Title: Leiomodin-1 (Lmod1), Mus musculus [Q8BVA4]

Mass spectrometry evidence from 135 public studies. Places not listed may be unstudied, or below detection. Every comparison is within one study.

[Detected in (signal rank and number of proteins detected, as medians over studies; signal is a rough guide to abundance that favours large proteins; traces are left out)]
aortic root; #79 of 2400 (1 study)
thoracic aorta; #200 of 4400 (2 studies, 160 to 230)
superior mesenteric artery; #170 of 2400 (1 study)
small mesenteric artery; #110 of 1100 (1 study)
aorta; #210 of 2800 (6 studies, 160 to 340)
aortic arch; #170 of 1700 (3 studies, 160 to 370)
circle of Willis; #360 of 4000 (1 study)
middle cerebral artery; #200 of 1100 (1 study)
carotid artery; #140 of 300 (1 study)
stomach; #740 of 7700 (3 studies, 560 to 930)
intestinal smooth muscle; #310 of 960 (1 study)
cortical astrocytes; #820 of 6500 (1 study)
colon; #660 of 3300 (12 studies, middle half 600 to 920)
cecum; #770 of 4200 (1 study)
large intestine; #1000 of 7300 (1 study)
intestine; #1100 of 7600 (3 studies, 910 to 2100)
fibroblasts; #1100 of 7900 (1 study)
lymph node fibroblastic reticular cells; #730 of 2800 (1 study)
colon (Mus musculus with Citrobacter rodentium); #1000 of 4700 (1 study)
ileum; #670 of 1600 (3 studies, 670 to 2100)
small intestine; #1400 of 6000 (2 studies, 1000 to 1800)
ileum (Mus musculus with Schistosoma mansoni); #630 of 1100 (1 study)
distal colon; #1500 of 6000 (1 study)
prostate; #1100 of 3100 (2 studies)
embryonic fibroblasts; #1600 of 6500 (14 studies, middle half 1200 to 2000)
C2C12 myotubes; #1300 of 3700 (2 studies, 250 to 2300)
cecal submucosal edema; #970 of 2100 (1 study)
intestinal crypt (Paneth cell-enriched); #690 of 1000 (1 study)
jejunum; #1700 of 5400 (3 studies, 890 to 2000)
proximal colon; #1900 of 5900 (1 study)
ovary; #2300 of 6900 (2 studies, 2200 to 2400)
cardiac outflow tract; #2300 of 6200 (1 study)
lung; #2400 of 6400 (12 studies, middle half 2000 to 3100)
calvarial osteoblasts; #2100 of 4800 (1 study)
heart; #2100 of 4700 (5 studies, 1900 to 3400)
NIH-3T3 cells; #2600 of 6800 (1 study)
sublingual gland; #2000 of 3900 (1 study)
tenocytes; #2600 of 6200 (1 study)
submandibular gland; #2100 of 3900 (1 study)
epididymal white adipose tissue; #2500 of 4800 (3 studies, 1100 to 4300)
alveolar type 2 cells; #2300 of 3700 (1 study)
intestinal crypts; #2300 of 3800 (2 studies, 1800 to 2800)
pancreas; #3300 of 7400 (2 studies, 2300 to 4300)
forebrain; #3400 of 7600 (1 study)
liver; #3300 of 7300 (5 studies, 2000 to 6600)
testis; #3300 of 7200 (5 studies, 3100 to 4000)
brain endothelial cells; #3200 of 6400 (2 studies, 2500 to 3800)
brown adipose tissue; #3200 of 6300 (2 studies, 1600 to 4700)
muscle-tendon junction; #2300 of 3400 (1 study)
pericytes; #2900 of 5000 (1 study)
glomerulus; #3500 of 7400 (2 studies, 2900 to 4100)
adipose tissue; #3400 of 6500 (1 study)
kidney; #3500 of 6700 (5 studies, 2500 to 4900)
glomeruli; #4300 of 9700 (1 study)
NSC-34 cells; #3500 of 6300 (1 study)
kidney glomerulus; #4100 of 8800 (1 study)
soleus muscle; #3200 of 5100 (2 studies, 3000 to 3400)
cardiomyocytes; #3300 of 5500 (1 study)
spleen; #3900 of 7500 (9 studies, middle half 3000 to 4600)
N9 microglia; #3600 of 6300 (1 study)
visceral adipose tissue; #3800 of 6300 (2 studies, 2500 to 5100)
diaphragm; #3800 of 6100 (1 study)
subcutaneous adipose tissue; #4700 of 8700 (1 study)
hippocampus; #4700 of 8400 (1 study)
subcutaneous white adipose tissue; #4100 of 6100 (3 studies, 1300 to 4200)
gonadal adipose tissue; #4300 of 6400 (1 study)
paw skin; #4500 of 6900 (2 studies, 4300 to 4800)
brain; #5100 of 7700 (4 studies, 2300 to 6900)
mammary xenograft tumor (Homo sapiens with Mus musculus); #5400 of 8100 (1 study)

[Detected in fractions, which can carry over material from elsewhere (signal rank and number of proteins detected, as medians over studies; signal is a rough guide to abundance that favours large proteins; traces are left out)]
tail tendon, soluble fraction; #180 of 2500 (1 study)
brain microvessels, microvascular fragments; #1700 of 9100 (1 study)
embryonic fibroblasts, membranes; #1100 of 3700 (1 study)

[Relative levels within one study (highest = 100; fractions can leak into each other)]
intestinal smooth muscle 100, intestinal crypt (Paneth cell-enriched) 34, intestinal villus 4
kidney 100, brain 43, liver 36
stomach 100, large intestine 88, small intestine 39, spleen 22, down to gonadal adipose tissue 10

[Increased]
4 weeks vs 1 week of age [brain of C57BL/6J mice]: 2.6-fold (n=9)
T-cadherin siRNA vs control siRNA [C2C12 mouse myotubes]: 1.6-fold (n=4)
DSS-induced colitis vs healthy control [colon of adult C57BL/6 mice]: 1.5-fold (n=2)
200 nM halofuginone (5 h) vs untreated, in eIF2α S/S cells [mouse embryonic fibroblasts with wild-type eIF2α (S/S)]: 1.4-fold (n=2)

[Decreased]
high-fat diet vs normal chow diet [aorta arch of adult male Ldlr-/- mice]: 1.6-fold (n=5)
angiotensin II infusion vs saline [aorta segments of adult male Apoe-/- mice]: 1.9-fold (n=48)
angiotensin II infusion vs saline [aorta segments of adult male Ldlr-/- mice]: 1.6-fold (n=48)
high-fat diet vs regular chow diet, 6 months [aorta of Ldlr-deficient mice]: 2.1-fold (n=4)
smooth muscle Srf knockout vs Cre-negative control [whole aorta of Srf-floxed mice treated with tamoxifen]: 1.7-fold (n=6)
unstable plaque vs healthy plaque-free artery [carotid artery and aortic vessel segments of ApoE-/- C57BL/6J mice on a high-fat diet after tandem stenosis surgery]: 2.4-fold (n=8)
DSS colitis day 10 vs healthy [decellularized extracellular matrix of colon from mice]: 2-fold (n=5)
CYLD-deficient vs wild-type, day 4 of reprogramming [mouse embryonic fibroblasts and early iPSC colonies during reprogramming with Yamanaka factors]: 2.2-fold (n=3)
day 3 vs day 0 of reprogramming, wild-type [mouse embryonic fibroblasts and early iPSC colonies during reprogramming with Yamanaka factors]: 11-fold (n=3)
day 3 vs day 0 of reprogramming, CYLD-deficient [mouse embryonic fibroblasts and early iPSC colonies during reprogramming with Yamanaka factors]: 6-fold (n=3)
wild-type Citrobacter rodentium infection vs uninfected [intestinal epithelial cells isolated from the colon of mice]: 1.6-fold (n=2)
LPS vs saline control [lung of adult male C57BL/6 mice]: 1.7-fold (n=3)
LPS plus insulin vs saline control [lung of adult male C57BL/6 mice]: 1.6-fold (n=3)
smooth muscle-specific LRP1 knockout vs wild type [superior mesenteric artery of 14-week-old mice]: 2.9-fold (n=4)

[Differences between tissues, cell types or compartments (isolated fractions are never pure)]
cTECs vs mTECs [Mus musculus]: 1.5-fold higher (n=3)
kidney vs brain [Mus musculus]: 2.3-fold higher (n=2)
epithelial cell-enriched fraction vs whole jejunum tissue [Mus musculus]: 6.5-fold lower (n=9)

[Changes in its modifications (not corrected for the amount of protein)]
S12 phosphorylation (Q8BVA4): human ULK1 re-expression vs vector control, both starved in HBSS [ULK1/ULK2 double knockout mouse embryonic fibroblasts]: 2.5-fold lower (n=5)
S12 phosphorylation (Q8BVA4): 450 mOsm/l medium vs 350 mOsm/l control, both at 37 °C [quiescent primary lung fibroblasts from mice, grown to confluence in culture]: 2.1-fold lower (n=2)
S12 phosphorylation (Q8BVA4): 32 °C vs 37 °C, both in 350 mOsm/l medium [quiescent primary lung fibroblasts from mice, grown to confluence in culture]: 1.8-fold lower (n=2)
S135 phosphorylation (Q8BVA4): human ULK1 re-expression vs vector control, both starved in HBSS [ULK1/ULK2 double knockout mouse embryonic fibroblasts]: 2.7-fold lower (n=5)
S19 phosphorylation (Q8BVA4): dexamethasone vs untreated, both insulin-stimulated [mouse 3T3-L1 adipocytes differentiated in culture]: 2-fold higher (n=4)
S550 phosphorylation (Q8BVA4): BCNU and auranofin (2 h) vs untreated, both stimulated with insulin [3T3-L1 adipocytes differentiated in culture from fibroblasts]: 1.9-fold lower (n=4)
S550 phosphorylation (Q8BVA4): dexamethasone vs untreated, both insulin-stimulated [mouse 3T3-L1 adipocytes differentiated in culture]: 2.8-fold higher (n=4)
S550 phosphorylation (Q8BVA4): dexamethasone vs untreated, both unstimulated [mouse 3T3-L1 adipocytes differentiated in culture]: 2.4-fold higher (n=4)
S550 phosphorylation (Q8BVA4): HBSS starvation (1 h) vs fed DMEM, in ULK1-re-expressing cells [ULK1/ULK2 double knockout mouse embryonic fibroblasts]: 2-fold higher (n=5)
S550 phosphorylation (Q8BVA4): human ULK1 re-expression vs vector control, both starved in HBSS [ULK1/ULK2 double knockout mouse embryonic fibroblasts]: 2.1-fold lower (n=5)
S550 phosphorylation (Q8BVA4): 450 mOsm/l medium vs 350 mOsm/l control, both at 37 °C [quiescent primary lung fibroblasts from mice, grown to confluence in culture]: 1.9-fold lower (n=2)
S550 phosphorylation (Q8BVA4): 32 °C vs 37 °C, both in 350 mOsm/l medium [quiescent primary lung fibroblasts from mice, grown to confluence in culture]: 1.8-fold lower (n=2)